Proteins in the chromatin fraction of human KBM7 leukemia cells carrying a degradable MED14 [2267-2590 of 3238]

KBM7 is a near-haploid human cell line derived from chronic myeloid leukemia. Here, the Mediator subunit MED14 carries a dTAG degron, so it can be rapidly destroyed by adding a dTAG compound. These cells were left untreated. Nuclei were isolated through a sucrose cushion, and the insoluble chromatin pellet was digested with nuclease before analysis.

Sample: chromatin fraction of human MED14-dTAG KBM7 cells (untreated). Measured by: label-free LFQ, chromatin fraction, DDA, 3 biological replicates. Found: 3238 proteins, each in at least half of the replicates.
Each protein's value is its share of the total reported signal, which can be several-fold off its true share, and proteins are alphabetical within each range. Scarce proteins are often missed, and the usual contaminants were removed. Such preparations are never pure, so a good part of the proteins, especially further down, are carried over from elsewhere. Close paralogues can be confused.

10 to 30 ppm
- A0A2R8Y611
- ACACA – Acetyl-CoA carboxylase 1 [annotated in: cytoplasm and cytosol]
- ACOT9 – Acyl-coenzyme A thioesterase 9, mitochondrial [annotated in: mitochondrion]
- ACSL5 – Long-chain-fatty-acid--CoA ligase 5 [annotated in: mitochondrion and endoplasmic reticulum]
- ACTR5 – Actin-related protein 5 [annotated in: nucleus and cytoplasm]
- ACTR8 – Actin-related protein 8 [annotated in: nucleus and chromosome]
- AHDC1 – Transcription factor Gibbin [annotated in: nucleus and chromosome]
- AKAP8L – A-kinase anchor protein 8-like [annotated in: nucleus and pml body]
- AP3M1 – AP-3 complex subunit mu-1 [annotated in: Golgi and cytoplasmic vesicle membrane]
- ARHGEF6 – Rho guanine nucleotide exchange factor 6 [annotated in: cell projection and lamellipodium]
- ARL6IP6 – ADP-ribosylation factor-like protein 6-interacting protein 6 [annotated in: nucleus]
- BABAM2 – BRISC and BRCA1-A complex member 2 [annotated in: cytoplasm and nucleus]
- BCL7A – B-cell CLL/lymphoma 7 protein family member A
- BCOR – BCL-6 corepressor [annotated in: nucleus]
- BRCA1 – Breast cancer type 1 susceptibility protein [annotated in: nucleus and chromosome]
- BUD23 – 18S rRNA (guanine-N(7))-methyltransferase [annotated in: nucleus and nucleoplasm]
- C19orf53 – Leydig cell tumor 10 kDa protein homolog
- CAPZA2 – F-actin-capping protein subunit alpha-2
- CBX2 – Chromobox protein homolog 2 [annotated in: nucleus and chromosome]
- CCDC134 – Coiled-coil domain-containing protein 134 [annotated in: endoplasmic reticulum and secreted]
- CCDC71L – Coiled-coil domain-containing protein 71L
- CCNC – Cyclin-C [annotated in: nucleus]
- CCNH – Cyclin-H [annotated in: nucleus]
- CCNL1 – Cyclin-L1 [annotated in: nucleus and nucleoplasm]
- CCNL2 – Cyclin-L2 [annotated in: nucleus and nucleoplasm]
- CDCA7L – Cell division cycle-associated 7-like protein [annotated in: cytoplasm and nucleus]
- CDK5 – Cyclin-dependent kinase 5 [annotated in: cytoplasm and nucleus]
- CDK5RAP3 – CDK5 regulatory subunit-associated protein 3 [annotated in: endoplasmic reticulum and cytoplasm]
- CDKAL1 – Threonylcarbamoyladenosine tRNA methylthiotransferase [annotated in: endoplasmic reticulum]
- CENPI – Centromere protein I [annotated in: nucleus and chromosome]
- CENPQ – Centromere protein Q [annotated in: nucleus and chromosome]
- CEP41 – Centrosomal protein of 41 kDa [annotated in: cytoplasm and cytoskeleton]
- CEP55 – Centrosomal protein of 55 kDa [annotated in: cytoplasm and cytoskeleton]
- CHCHD2/CHCHD2P9 – Coiled-coil-helix-coiled-coil-helix domain-containing protein 2 [annotated in: nucleus and mitochondrion]
- CIR1 – Corepressor interacting with RBPJ 1 [annotated in: nucleus and cytoplasm]
- CLNS1A – Methylosome subunit pICln [annotated in: cytoplasm and cytosol]
- CLUH – Clustered mitochondria protein homolog [annotated in: cytoplasm and cytoplasmic granule]
- CMC1 – COX assembly mitochondrial protein homolog [annotated in: mitochondrion]
- CNOT7 – CCR4-NOT transcription complex subunit 7 [annotated in: nucleus and cytoplasm]
- COPS4 – COP9 signalosome complex subunit 4 [annotated in: cytoplasm and nucleus]
- COX15 – Heme A synthase COX15 [annotated in: mitochondrion]
- DARS2 – Aspartate--tRNA ligase, mitochondrial [annotated in: mitochondrion]
- DCTN2 – Dynactin subunit 2 [annotated in: cytoplasm and cytoskeleton]
- DGAT1 – Diacylglycerol O-acyltransferase 1 [annotated in: endoplasmic reticulum]
- DHFR – Dihydrofolate reductase [annotated in: mitochondrion and cytoplasm]
- DHODH – Dihydroorotate dehydrogenase (quinone), mitochondrial [annotated in: mitochondrion]
- DHX35 – Probable ATP-dependent RNA helicase DHX35
- DNAJC13 – DnaJ homolog subfamily C member 13 [annotated in: early endosome and early endosome membrane]
- DOCK7 – Dedicator of cytokinesis protein 7 [annotated in: cell projection and axon]
- DOT1L – Histone-lysine N-methyltransferase, H3 lysine-79 specific [annotated in: nucleus]
- DYNLRB1/DYNLRB2 – Dynein light chain roadblock-type 1 [annotated in: cytoplasm and cytoskeleton]
- ECPAS – Proteasome adapter and scaffold protein ECM29 [annotated in: endoplasmic reticulum and endosome]
- EI24 – Etoposide-induced protein 2.4 homolog [annotated in: nucleus and cytoplasm]
- EIF4A2 – Eukaryotic initiation factor 4A-II
- EIF4H – Eukaryotic translation initiation factor 4H [annotated in: cytoplasm and perinuclear region]
- ELL – RNA polymerase II elongation factor ELL [annotated in: nucleus and cajal body]
- ELMO2 – Engulfment and cell motility protein 2 [annotated in: cytoplasm and cytosol]
- ELOVL1 – Very long chain fatty acid elongase 1 [annotated in: endoplasmic reticulum]
- EMC4 – ER membrane protein complex subunit 4 [annotated in: endoplasmic reticulum]
- EP300 – Histone acetyltransferase p300 [annotated in: cytoplasm and nucleus]
- EPB41 – Protein 4.1 [annotated in: cytoplasm and cytoskeleton]
- ERCC2 – General transcription and DNA repair factor IIH helicase subunit XPD [annotated in: nucleus and cytoplasm]
- ERG28 – Ergosterol biosynthetic protein 28 homolog [annotated in: endoplasmic reticulum]
- ERMP1 – Endoplasmic reticulum metallopeptidase 1 [annotated in: endoplasmic reticulum]
- ESD – S-formylglutathione hydrolase [annotated in: cytoplasm and cytoplasmic vesicle]
- FAR1 – Fatty acyl-CoA reductase 1 [annotated in: peroxisome]
- FMNL1 – Formin-like protein 1 [annotated in: cytoplasm and cell membrane]
- FUNDC2 – FUN14 domain-containing protein 2 [annotated in: mitochondrion and nucleus]
- GABPB1 – GA-binding protein subunit beta-1 [annotated in: nucleus]
- GADD45GIP1 – Large ribosomal subunit protein mL64 [annotated in: mitochondrion and nucleus]
- GEMIN4 – Gem-associated protein 4 [annotated in: cytoplasm and nucleus]
- GET3 – ATPase GET3 [annotated in: cytoplasm and endoplasmic reticulum]
- GFM1 – Elongation factor G, mitochondrial [annotated in: mitochondrion]
- GNAI3 – Guanine nucleotide-binding protein G(i) subunit alpha-3 [annotated in: cytoplasm and cell membrane]
- GNAS – Guanine nucleotide-binding protein G(s) subunit alpha isoforms short [annotated in: cell membrane]
- GPAA1 – GPI-anchor transamidase component GPAA1 [annotated in: endoplasmic reticulum]
- HACD2 – Very-long-chain (3R)-3-hydroxyacyl-CoA dehydratase 2 [annotated in: endoplasmic reticulum]
- HAUS5 – HAUS augmin-like complex subunit 5 [annotated in: cytoplasm and cytoskeleton]
- HIGD1A – HIG1 domain family member 1A, mitochondrial [annotated in: mitochondrion]
- HINT1 – Adenosine 5'-monophosphoramidase HINT1 [annotated in: cytoplasm and nucleus]
- HOXD13 – Homeobox protein Hox-D13 [annotated in: nucleus]
- IDH1 – Isocitrate dehydrogenase [NADP] cytoplasmic [annotated in: cytoplasm and cytosol]
- ISG20L2 – Interferon-stimulated 20 kDa exonuclease-like 2 [annotated in: nucleus and nucleolus]
- ITCH – E3 ubiquitin-protein ligase Itchy homolog [annotated in: cell membrane and cytoplasm]
- JMJD1C – Probable JmjC domain-containing histone demethylation protein 2C [annotated in: nucleus]
- KEAP1 – Kelch-like ECH-associated protein 1 [annotated in: cytoplasm and nucleus]
- KIAA0825 – Uncharacterized protein KIAA0825
- LAMTOR1 – Ragulator complex protein LAMTOR1 [annotated in: lysosome and late endosome membrane]
- LANCL2 – LanC-like protein 2 [annotated in: nucleus and cytoplasm]
- LCP2 – Lymphocyte cytosolic protein 2 [annotated in: cytoplasm]
- LIG1 – DNA ligase 1 [annotated in: nucleus]
- LIN28B – Protein lin-28 homolog B [annotated in: nucleus and nucleolus]
- LMO2 – Rhombotin-2 [annotated in: nucleus]
- LSM12 – Protein LSM12 [annotated in: cytoplasm]
- LSM14B – Protein LSM14 homolog B [annotated in: cytoplasm and cytoplasmic ribonucleoprotein granule]
- MAFF – Transcription factor MafF [annotated in: nucleus]
- MAP7D1 – MAP7 domain-containing protein 1 [annotated in: cytoplasm and cytoskeleton]
- MCM10 – Protein MCM10 homolog [annotated in: nucleus]
- MED20 – Mediator of RNA polymerase II transcription subunit 20 [annotated in: nucleus]
- MED6 – Mediator of RNA polymerase II transcription subunit 6 [annotated in: nucleus]
- MED8 – Mediator of RNA polymerase II transcription subunit 8 [annotated in: nucleus]
- MITD1 – MIT domain-containing protein 1 [annotated in: late endosome membrane and midbody]
- MPHOSPH6 – M-phase phosphoprotein 6 [annotated in: nucleus and nucleolus]
- MRM3 – rRNA methyltransferase 3, mitochondrial [annotated in: mitochondrion]
- MRPL15 – Large ribosomal subunit protein uL15m [annotated in: mitochondrion]
- MRPL48 – Large ribosomal subunit protein mL48 [annotated in: mitochondrion]
- MRPS14 – Small ribosomal subunit protein uS14m [annotated in: mitochondrion]
- MRPS21 – Small ribosomal subunit protein bS21m [annotated in: mitochondrion]
- MRPS25 – Small ribosomal subunit protein mS25 [annotated in: mitochondrion]
- MRPS31 – Small ribosomal subunit protein mS31 [annotated in: mitochondrion]
- MRPS34 – Small ribosomal subunit protein mS34 [annotated in: mitochondrion]
- MTCH1 – Mitochondrial carrier homolog 1 [annotated in: mitochondrion]
- MTFP1 – Mitochondrial fission process protein 1 [annotated in: mitochondrion]
- MTX1 – Metaxin-1 [annotated in: membrane and mitochondrion]
- MYH10 – Myosin-10 [annotated in: cell projection and lamellipodium]
- MYO18A – Unconventional myosin-XVIIIa [annotated in: Golgi and cytoplasm]
- NAA50 – N-alpha-acetyltransferase 50 [annotated in: cytoplasm and nucleus]
- NDUFB5 – NADH dehydrogenase [ubiquinone] 1 beta subcomplex subunit 5, mitochondrial [annotated in: mitochondrion]
- NDUFB8 – NADH dehydrogenase [ubiquinone] 1 beta subcomplex subunit 8, mitochondrial [annotated in: mitochondrion]
- NELFCD – Negative elongation factor C/D [annotated in: nucleus]
- NMD3 – 60S ribosomal export protein NMD3 [annotated in: cytoplasm and nucleus]
- NOL12 – Nucleolar protein 12 [annotated in: nucleus and nucleolus]
- NUDT1 – Oxidized purine nucleoside triphosphate hydrolase [annotated in: cytoplasm and cytosol]
- NUF2 – Kinetochore protein Nuf2 [annotated in: nucleus and chromosome]
- ODF2 – Outer dense fiber protein 2 [annotated in: cytoplasm and cytoskeleton]
- OPA1 – Dynamin-like GTPase OPA1, mitochondrial [annotated in: mitochondrion]
- ORC1 – Origin recognition complex subunit 1 [annotated in: nucleus]
- P4HA1 – Prolyl 4-hydroxylase subunit alpha-1 [annotated in: endoplasmic reticulum]
- PARVG – Gamma-parvin [annotated in: cell junction and focal adhesion]
- PBDC1 – Protein PBDC1
- PCMT1 – Protein-L-isoaspartate(D-aspartate) O-methyltransferase [annotated in: cytoplasm and cytosol]
- PDCD4 – Programmed cell death protein 4 [annotated in: nucleus and cytoplasm]
- PDLIM5 – PDZ and LIM domain protein 5 [annotated in: postsynaptic density and presynapse]
- PDLIM7 – PDZ and LIM domain protein 7 [annotated in: cytoplasm and cytoskeleton]
- PHF21A – PHD finger protein 21A [annotated in: nucleus]
- PIAS4 – E3 SUMO-protein ligase PIAS4 [annotated in: nucleus and pml body]
- PIGT – GPI transamidase component PIG-T
- PLEKHA2 – Pleckstrin homology domain-containing family A member 2 [annotated in: cytoplasm and cell membrane]
- PLEKHA5 – Pleckstrin homology domain-containing family A member 5 [annotated in: cytoplasm]
- PLGRKT – Plasminogen receptor (KT) [annotated in: cell membrane]
- PMPCB – Mitochondrial-processing peptidase subunit beta [annotated in: mitochondrion]
- POLDIP2 – Polymerase delta-interacting protein 2 [annotated in: mitochondrion and nucleus]
- POLE2 – DNA polymerase epsilon subunit 2 [annotated in: nucleus]
- POLR3D – DNA-directed RNA polymerase III subunit RPC4 [annotated in: nucleus]
- POLRMT – DNA-directed RNA polymerase, mitochondrial [annotated in: mitochondrion]
- POR – NADPH--cytochrome P450 reductase [annotated in: endoplasmic reticulum]
- PPA2 – Inorganic pyrophosphatase 2, mitochondrial [annotated in: mitochondrion]
- PPIL3 – Peptidyl-prolyl cis-trans isomerase-like 3
- PPM1G – Protein phosphatase 1G [annotated in: cytoplasm and membrane]
- PPP2R2A – Serine/threonine-protein phosphatase 2A 55 kDa regulatory subunit B alpha isoform
- PPP3CA/PPP3CB – Protein phosphatase 3 catalytic subunit alpha [annotated in: cytoplasm and cell membrane]
- PPP6R3 – Serine/threonine-protein phosphatase 6 regulatory subunit 3 [annotated in: cytoplasm and nucleus]
- PRDM10 – PR domain zinc finger protein 10 [annotated in: nucleus]
- PRDM2 – PR domain zinc finger protein 2 [annotated in: nucleus]
- PREB – Guanine nucleotide-exchange factor SEC12 [annotated in: endoplasmic reticulum and nucleus]
- PREP – Prolyl endopeptidase [annotated in: cytoplasm]
- PRIM2 – DNA primase large subunit
- PRKRA – Interferon-inducible double-stranded RNA-dependent protein kinase activator A [annotated in: cytoplasm and perinuclear region]
- PRPF18 – Pre-mRNA-splicing factor 18 [annotated in: nucleus]
- PRRC2C – Protein PRRC2C [annotated in: cytoplasm and stress granule]
- PSMA7/PSMA8 – Proteasome subunit alpha type-7 [annotated in: cytoplasm and nucleus]
- PSMC1 – 26S proteasome regulatory subunit 4 [annotated in: cytoplasm and nucleus]
- PSMC3IP – Homologous-pairing protein 2 homolog [annotated in: nucleus]
- PSMD10 – 26S proteasome non-ATPase regulatory subunit 10 [annotated in: cytoplasm and nucleus]
- PSMD8 – 26S proteasome non-ATPase regulatory subunit 8
- PSTPIP2 – Proline-serine-threonine phosphatase-interacting protein 2 [annotated in: cytoplasm and membrane]
- PURA – Transcriptional activator protein Pur-alpha [annotated in: nucleus]
- RAB13 – Ras-related protein Rab-13 [annotated in: cell membrane and cytoplasmic vesicle membrane]
- RAB18 – Ras-related protein Rab-18 [annotated in: endoplasmic reticulum and Golgi]
- RAB8B – Ras-related protein Rab-8B [annotated in: cell membrane and cytoplasmic vesicle]
- RBM15B – Putative RNA-binding protein 15B [annotated in: nucleus and nucleoplasm]
- RBMS1 – RNA-binding motif, single-stranded-interacting protein 1 [annotated in: nucleus]
- RER1 – Protein RER1 [annotated in: Golgi]
- RHOT1 – Mitochondrial Rho GTPase 1 [annotated in: mitochondrion]
- RLF – Zinc finger protein Rlf [annotated in: nucleus]
- RPAP3 – RNA polymerase II-associated protein 3
- RTF2 – Replication termination factor 2 [annotated in: chromosome]
- SAR1A – Small COPII coat GTPase SAR1A [annotated in: endoplasmic reticulum and Golgi]
- SBNO1 – Protein strawberry notch homolog 1 [annotated in: nucleus]
- SDE2 – Splicing regulator SDE2 [annotated in: nucleus and cytoplasm]
- SENP7 – Sentrin-specific protease 7 [annotated in: cytoplasm]
- SETD2 – Histone-lysine N-methyltransferase SETD2 [annotated in: nucleus and chromosome]
- SGPL1 – Sphingosine-1-phosphate lyase 1 [annotated in: endoplasmic reticulum]
- SGTA – Small glutamine-rich tetratricopeptide repeat-containing protein alpha [annotated in: cytoplasm and nucleus]
- SHOC2 – Leucine-rich repeat protein SHOC-2 [annotated in: cytoplasm and nucleus]
- SIX3 – Homeobox protein SIX3 [annotated in: nucleus]
- SKA3 – Spindle and kinetochore-associated protein 3 [annotated in: cytoplasm and cytoskeleton]
- SLC25A12 – Electrogenic aspartate/glutamate antiporter SLC25A12, mitochondrial [annotated in: mitochondrion]
- SLC25A15 – Mitochondrial ornithine transporter 1 [annotated in: mitochondrion]
- SLIRP – SRA stem-loop-interacting RNA-binding protein, mitochondrial [annotated in: mitochondrion and nucleus]
- SOAT1 – Sterol O-acyltransferase 1 [annotated in: endoplasmic reticulum]
- SORD – Sorbitol dehydrogenase [annotated in: mitochondrion and cell projection]
- SP2 – Transcription factor Sp2 [annotated in: nucleus]
- SPC25 – Kinetochore protein Spc25 [annotated in: nucleus and chromosome]
- SUCLA2 – Succinate--CoA ligase [ADP-forming] subunit beta, mitochondrial [annotated in: mitochondrion]
- SUCLG1 – Succinate--CoA ligase [ADP/GDP-forming] subunit alpha, mitochondrial [annotated in: mitochondrion]
- SUCLG2 – Succinate--CoA ligase [GDP-forming] subunit beta, mitochondrial [annotated in: mitochondrion]
- TADA3 – Transcriptional adapter 3 [annotated in: nucleus]
- TAF8 – Transcription initiation factor TFIID subunit 8 [annotated in: nucleus and cytoplasm]
- TALDO1 – Transaldolase [annotated in: nucleus and cytoplasm]
- TBP/TBPL2 – TATA-box-binding protein [annotated in: nucleus]
- TBRG4 – FAST kinase domain-containing protein 4 [annotated in: mitochondrion]
- TCF3 – Transcription factor E2-alpha [annotated in: nucleus]
- TFDP1 – Transcription factor Dp-1 [annotated in: nucleus and cytoplasm]
- TFEB/MITF/TFE3 – Transcription factor EB [annotated in: nucleus and cytoplasm]
- TIGD2 – Tigger transposable element-derived protein 2 [annotated in: nucleus]
- TIMM17B – Mitochondrial import inner membrane translocase subunit Tim17-B [annotated in: mitochondrion]
- TK1 – Thymidine kinase, cytosolic [annotated in: cytoplasm]
- TMED5 – Transmembrane emp24 domain-containing protein 5 [annotated in: endoplasmic reticulum and Golgi]
- TOR4A – Torsin-4A [annotated in: membrane]
- TUBGCP3 – Gamma-tubulin complex component 3 [annotated in: cytoplasm and cytoskeleton]
- UBA2 – SUMO-activating enzyme subunit 2 [annotated in: cytoplasm and nucleus]
- UBE2L3/UBE2L5 – Ubiquitin-conjugating enzyme E2 L3 [annotated in: nucleus and cytoplasm]
- UBN2 – Ubinuclein-2
- UBR5 – E3 ubiquitin-protein ligase UBR5 [annotated in: nucleus and cytoplasm]
- UBXN1 – UBX domain-containing protein 1 [annotated in: cytoplasm]
- UFL1 – E3 UFM1-protein ligase 1 [annotated in: endoplasmic reticulum and cytoplasm]
- UQCC1 – Ubiquinol-cytochrome c reductase complex assembly factor 1 [annotated in: mitochondrion and cytoplasmic vesicle]
- USO1 – General vesicular transport factor p115 [annotated in: cytoplasm and cytosol]
- USP10 – Ubiquitin carboxyl-terminal hydrolase 10 [annotated in: cytoplasm and nucleus]
- VAC14 – Protein VAC14 homolog [annotated in: endosome membrane and microsome membrane]
- VAMP8 – Vesicle-associated membrane protein 8 [annotated in: lysosome and early endosome membrane]
- VAT1 – Synaptic vesicle membrane protein VAT-1 homolog [annotated in: cytoplasm and mitochondrion]
- VPS37B – Vacuolar protein sorting-associated protein 37B [annotated in: late endosome membrane]
- VPS72 – Vacuolar protein sorting-associated protein 72 homolog [annotated in: nucleus]
- VTA1 – Vacuolar protein sorting-associated protein VTA1 homolog [annotated in: cytoplasm and endosome membrane]
- WDR83 – WD repeat domain-containing protein 83 [annotated in: cytoplasm and lysosome]
- WT1 – Wilms tumor protein [annotated in: nucleus and nucleolus]
- YAF2 – YY1-associated factor 2 [annotated in: nucleus]
- YBX3 – Y-box-binding protein 3 [annotated in: cytoplasm and nucleus]
- YEATS2 – YEATS domain-containing protein 2 [annotated in: nucleus]
- ZBED4 – Zinc finger BED domain-containing protein 4 [annotated in: nucleus and cytoplasm]
- ZBTB2 – Zinc finger and BTB domain-containing protein 2 [annotated in: nucleus]
- ZC3HC1 – Zinc finger C3HC-type protein 1 [annotated in: nucleus]
- ZHX2 – Zinc fingers and homeoboxes protein 2 [annotated in: nucleus]
- ZIC1/ZIC4/ZIC3/… – Zinc finger protein ZIC 1 [annotated in: nucleus and cytoplasm]
- ZMYND11 – Zinc finger MYND domain-containing protein 11 [annotated in: nucleus and chromosome]
- ZNF146 – Zinc finger protein OZF [annotated in: nucleus]
- ZNF451 – E3 SUMO-protein ligase ZNF451 [annotated in: nucleus and pml body]
- ZNF521 – Zinc finger protein 521 [annotated in: nucleus]
- ZNF668 – Zinc finger protein 668 [annotated in: nucleus]
- ZW10 – Centromere/kinetochore protein zw10 homolog [annotated in: cytoplasm and endoplasmic reticulum]

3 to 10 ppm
- A0A1P0AZG4
- ABHD12 – Lysophosphatidylserine lipase ABHD12 [annotated in: endoplasmic reticulum]
- ABRAXAS1 – BRCA1-A complex subunit Abraxas 1 [annotated in: nucleus]
- ARL14EP – ARL14 effector protein [annotated in: cytoplasm]
- BCR – Breakpoint cluster region protein [annotated in: postsynaptic density and cell projection]
- CENPH – Centromere protein H [annotated in: nucleus and chromosome]
- CENPN – Centromere protein N [annotated in: nucleus and chromosome]
- CENPU – Centromere protein U [annotated in: cytoplasm and nucleus]
- CIT – Citron Rho-interacting kinase [annotated in: cytoplasm]
- COLGALT1 – Procollagen galactosyltransferase 1 [annotated in: endoplasmic reticulum]
- CSTB – Cystatin-B [annotated in: cytoplasm and nucleus]
- CUL2 – Cullin-2 [annotated in: nucleus]
- DEPTOR – DEP domain-containing mTOR-interacting protein [annotated in: lysosome]
- DNAJB12 – DnaJ homolog subfamily B member 12 [annotated in: endoplasmic reticulum and nucleus]
- EEFSEC – Selenocysteine-specific elongation factor [annotated in: cytoplasm and nucleus]
- EPS8 – Epidermal growth factor receptor kinase substrate 8 [annotated in: cytoplasm and cell cortex]
- ERAL1 – GTPase Era, mitochondrial [annotated in: mitochondrion]
- EZH1 – Histone-lysine N-methyltransferase EZH1 [annotated in: nucleus]
- FAM111A – Serine protease FAM111A [annotated in: nucleus and chromosome]
- FAM50A/FAM50B – Protein FAM50A [annotated in: nucleus]
- FAM91A1 – Protein FAM91A1 [annotated in: Golgi and cytoplasmic vesicle]
- FBRS – Probable fibrosin-1
- FHOD1 – FH1/FH2 domain-containing protein 1 [annotated in: cytoplasm and cytoskeleton]
- FKBP1A – Peptidyl-prolyl cis-trans isomerase FKBP1A [annotated in: cytoplasm and cytosol]
- GALK1 – Galactokinase
- GPATCH1 – G patch domain-containing protein 1
- GPR89B/GPR89A – Golgi pH regulator B [annotated in: Golgi]
- GRB2 – Growth factor receptor-bound protein 2 [annotated in: nucleus and cytoplasm]
- GTF2H2C/GTF2H2 – General transcription factor IIH subunit 2-like protein [annotated in: nucleus]
- KANSL2 – KAT8 regulatory NSL complex subunit 2 [annotated in: nucleus and mitochondrion]
- KMT2B – Histone-lysine N-methyltransferase 2B [annotated in: nucleus]
- KPNA6/KPNA5 – Importin subunit alpha-7
- LIN9 – Protein lin-9 homolog [annotated in: nucleus and nucleoplasm]
- LPCAT3 – Lysophospholipid acyltransferase 5 [annotated in: endoplasmic reticulum]
- LRCH4 – Leucine-rich repeat and calponin homology domain-containing protein 4 [annotated in: cell membrane]
- MAP9 – Microtubule-associated protein 9 [annotated in: cytoplasm and cytoskeleton]
- MAPRE2 – Microtubule-associated protein RP/EB family member 2 [annotated in: cytoplasm and cytoskeleton]
- MARCHF5 – E3 ubiquitin-protein ligase MARCHF5 [annotated in: mitochondrion and endoplasmic reticulum]
- MCRS1 – Microspherule protein 1 [annotated in: nucleus and nucleolus]
- MEIS2/MEIS1 – Homeobox protein Meis2 [annotated in: nucleus and cytoplasm]
- MGST3 – Glutathione S-transferase 3, mitochondrial [annotated in: mitochondrion]
- MRM1 – rRNA methyltransferase 1, mitochondrial [annotated in: mitochondrion]
- MRPL13 – Large ribosomal subunit protein uL13m [annotated in: mitochondrion]
- MRPL46 – Large ribosomal subunit protein mL46 [annotated in: mitochondrion]
- MRPL53 – Large ribosomal subunit protein mL53 [annotated in: mitochondrion]
- MRPL58 – Large ribosomal subunit protein mL62 [annotated in: mitochondrion]
- NAA10 – N-alpha-acetyltransferase 10 [annotated in: cytoplasm and nucleus]
- NAA25 – N-alpha-acetyltransferase 25, NatB auxiliary subunit [annotated in: cytoplasm]
- NAPA – Alpha-soluble NSF attachment protein [annotated in: cell membrane]
- NCKAP1 – Nck-associated protein 1 [annotated in: cell membrane and cell projection]
- NCOA6 – Nuclear receptor coactivator 6 [annotated in: nucleus]
- NFS1 – Cysteine desulfurase [annotated in: mitochondrion and cytoplasm]
- NIPSNAP1 – Protein NipSnap homolog 1 [annotated in: mitochondrion]
- NKAPD1 – Uncharacterized protein NKAPD1
- NLRX1 – NLR family member X1 [annotated in: mitochondrion]
- OGDH – 2-oxoglutarate dehydrogenase complex component E1 [annotated in: mitochondrion and nucleus]
- PAPOLG – Poly(A) polymerase gamma [annotated in: nucleus]
- PARP16 – Protein mono-ADP-ribosyltransferase PARP16 [annotated in: endoplasmic reticulum]
- PDAP1 – 28 kDa heat- and acid-stable phosphoprotein
- PIP4K2A – Phosphatidylinositol 5-phosphate 4-kinase type-2 alpha [annotated in: cell membrane and nucleus]
- POLR3A – DNA-directed RNA polymerase III subunit RPC1 [annotated in: nucleus and cytoplasm]
- PSMA5 – Proteasome subunit alpha type-5 [annotated in: cytoplasm and nucleus]
- PSME3 – Proteasome activator complex subunit 3 [annotated in: nucleus and cytoplasm]
- RELA – Transcription factor p65 [annotated in: nucleus and cytoplasm]
- SEC24B – Protein transport protein Sec24B [annotated in: cytoplasmic vesicle and copii-coated vesicle membrane]
- SHPRH – E3 ubiquitin-protein ligase SHPRH
- SKIC3 – Superkiller complex protein 3 [annotated in: cytoplasm and nucleus]
- SPR – Sepiapterin reductase [annotated in: cytoplasm]
- SPTLC1 – Serine palmitoyltransferase 1 [annotated in: endoplasmic reticulum]
- TIMM10 – Mitochondrial import inner membrane translocase subunit Tim10 [annotated in: mitochondrion]
- TIMMDC1 – Complex I assembly factor TIMMDC1, mitochondrial [annotated in: mitochondrion]
- TMX4 – Thioredoxin-related transmembrane protein 4 [annotated in: nucleus and endoplasmic reticulum]
- TRIP13 – Pachytene checkpoint protein 2 homolog
- TRIP4 – Activating signal cointegrator 1 [annotated in: nucleus and cytoplasm]
- UBA6 – Ubiquitin-like modifier-activating enzyme 6
- VPS28 – Vacuolar protein sorting-associated protein 28 homolog [annotated in: cell membrane and late endosome membrane]
- WWP2 – NEDD4-like E3 ubiquitin-protein ligase WWP2 [annotated in: nucleus]
- XPA – DNA repair protein complementing XP-A cells [annotated in: nucleus]
- XPOT – Exportin-T [annotated in: nucleus and cytoplasm]
- ZNF516 – Zinc finger protein 516 [annotated in: nucleus]
- ZNF579 – Zinc finger protein 579 [annotated in: nucleus]
- ZNF691 – Zinc finger protein 691 [annotated in: nucleus]